Probable ATP-dependent kinase TDA10 (TDA10), Saccharomyces cerevisiae

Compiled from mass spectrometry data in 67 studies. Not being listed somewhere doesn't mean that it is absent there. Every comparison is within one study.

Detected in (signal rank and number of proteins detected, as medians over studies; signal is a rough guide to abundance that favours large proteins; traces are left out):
- colonies  no. 700 of 2500 (1 study)
- cultured cells  no. 1300 of 3300 (62 studies, middle half 1000 to 1700)
- meiotic cells  no. 1400 of 2600 (1 study)

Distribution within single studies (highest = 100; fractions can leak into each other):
- fractions of cultured cells: whole 100, ER membranes, Rtn1 immunoisolation 19, crude membranes 16, carbonate-washed membranes 11

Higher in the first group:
- soluble fraction of Saccharomyces cerevisiae cultures | 37 °C for 30 min vs 25 °C | 1.8x (n=6)
- Saccharomyces cerevisiae chemostat cultures at dilution rate 0.2 per hour | nitrogen limitation (C/N 50) vs carbon limitation | 1.3x (n=2)
- Saccharomyces cerevisiae cells | 42 °C for 60 min vs 25 °C, wild type | 3.3x (n=3)
- Saccharomyces cerevisiae cells | 37 °C for 60 min vs 25 °C, wild type | 4.4x (n=2)
- Saccharomyces cerevisiae BY4741 cells | 2 h glycerol at 37°C vs glucose, wild type | 2.2x (n=4)
- clarified lysate of Saccharomyces cerevisiae BY4742 cells from log-phase culture | desiccated and rehydrated soluble fraction vs total lysate | 1.7x (n=3)
- Saccharomyces cerevisiae cells | ethanol vs glucose as carbon source, wild type | 3.2x (n=4)
- whole cells of Saccharomyces cerevisiae strain BY4741 | oleate vs glucose as carbon source | 1.8x (n=4)

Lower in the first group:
- glucose-limited chemostat cultures of Saccharomyces cerevisiae CEN.PK113-7D | two-compartment scale-down system with glucose gradients vs single well-mixed chemostat | 1.7x (n=18)
- Saccharomyces cerevisiae cells | 2 h recovery vs YPE growth, wild type | 1.9x (n=3)

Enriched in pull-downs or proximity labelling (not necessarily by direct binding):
- anti-HA pull-downs from Saccharomyces cerevisiae cell lysates | HA-PUB1 WT pull-down vs background control pull-down | 6.4x (n=5)